Title: PE O-19:1_20:4

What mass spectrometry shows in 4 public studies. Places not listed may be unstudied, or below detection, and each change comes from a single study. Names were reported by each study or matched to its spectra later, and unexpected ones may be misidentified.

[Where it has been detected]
  whole body (Haemonchus contortus)	1 study
  adrenal gland (Mus musculus)	1 study
  kidney (Mus musculus)	1 study
  lung airways (Mus musculus)	1 study
  liver (Mus musculus)	1 study

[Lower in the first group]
  Fads2 knockout vs wild type — kidney of 8-10 week old male C57BL/6J mice — 2.4-fold (n=3)